## PF3D7_1450900 – Acetyl-CoA acetyltransferase, putative, Plasmodium falciparum [Q8IKW7]

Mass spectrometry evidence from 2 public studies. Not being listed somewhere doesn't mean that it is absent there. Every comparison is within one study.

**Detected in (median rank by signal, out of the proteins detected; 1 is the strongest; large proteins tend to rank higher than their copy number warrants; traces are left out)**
cultured cells: #1800 of 4100 (1 study)
gametocytes: #2500 of 4300 (1 study)
asexual blood stage (Plasmodium falciparum with Homo sapiens): #3600 of 5900 (1 study)

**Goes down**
Plasmodium falciparum parasites in cultured human red blood cells, whole cell lysate | GID2 knockout vs wild type | 1.6-fold (n=5)